Escherichia coli ybiS, Probable L,D-transpeptidase YbiS

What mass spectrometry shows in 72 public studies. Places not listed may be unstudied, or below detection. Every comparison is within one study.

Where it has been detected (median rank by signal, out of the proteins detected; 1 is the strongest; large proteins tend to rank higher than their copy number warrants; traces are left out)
• cultured cells (Escherichia coli with Escherichia virus T7); #550 of 2700 (1 study)
• cultured cells (Escherichia coli with Eggerthella lenta); #390 of 1300 (1 study)
• cultured cells (Escherichia coli with Escherichia phage hildybeyeler); #550 of 2400 (1 study)
• cultured cells; #490 of 1700 (59 studies, middle half 400 to 640)
• biofilm; #720 of 2100 (2 studies, 600 to 840)
• adhered cells; #590 of 1000 (1 study)
• cultured cells (Escherichia coli with Piromyces finnis); #750 of 1600 (1 study)
• SNU-C5 cells (Homo sapiens with Escherichia coli); #5600 of 9100 (1 study)

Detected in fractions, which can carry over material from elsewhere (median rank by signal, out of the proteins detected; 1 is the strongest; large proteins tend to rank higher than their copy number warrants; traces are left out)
• cultured cells, outer membrane vesicles; #45 of 210 (1 study)
• cultured cells, extracellular vesicles; #96 of 660 (2 studies, 74 to 120)
• culture medium (Escherichia phage lambda with Escherichia coli); #170 of 1500 (1 study)
• cultured cells, insoluble fraction; #320 of 2100 (1 study)
• cultured cells, soluble fraction; #340 of 2100 (1 study)
• cultured cells, membrane vesicles, gradient fraction 10; #310 of 1100 (1 study)
• cultured cells, membrane vesicles; #370 of 1500 (1 study)
• cultured cells, 20S particles; #330 of 1100 (1 study)
• cultured cells, protein aggregates; #490 of 2400 (1 study)
• cultured cells, membrane vesicles, gradient fraction 8; #450 of 2000 (1 study)
• cultured cells, soluble high molecular weight fraction; #500 of 1800 (1 study)
• cultured cells, membrane vesicles, gradient fraction 7; #540 of 2000 (1 study)

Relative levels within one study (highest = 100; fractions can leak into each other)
• fractions of cultured cells: membrane vesicles, gradient fraction 8 100, membrane vesicles 99, membrane vesicles, gradient fraction 10 83, membrane vesicles, gradient fraction 7 83, down to membrane vesicles, gradient fraction 3 37

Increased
• Escherichia coli K-12 MG1655 cells; L31 deletion vs wild type: 2.1× (n=3)
• Escherichia coli K-12 cells growing in LB; 90 min outgrowth vs stationary phase (0 min): 2.6× (n=2)
• OOPS interphase (protein-RNA adducts) from UV-cross-linked Escherichia coli cells; RNase digestion vs no RNase: 1.9× (n=4)
• Escherichia coli BW25113 cells grown anaerobically in LB with nitrate; tusA deletion vs wild type: 1.5× (n=3)
• Escherichia coli K-12 MG1655 cells in late stationary phase LB culture; tsp deletion vs wild type: 2.4× (n=3)
• human SNU-C5 colorectal cancer cells; EPEC-0 infection (2 h) vs uninfected: 8.6× (n=2)
• human SNU-C5 colorectal cancer cells; EPEC-1 infection (2 h) vs uninfected: 43× (n=2)
• human SNU-C5 colorectal cancer cells; EPEC-2 infection (2 h) vs uninfected: 34× (n=2)
• human SNU-C5 colorectal cancer cells; EPEC-1 TirAA infection (2 h) vs uninfected: 51× (n=2)

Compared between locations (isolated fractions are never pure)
• Escherichia coli cultured cells; outer membrane vesicles vs parent whole bacteria: 26× higher (n=3)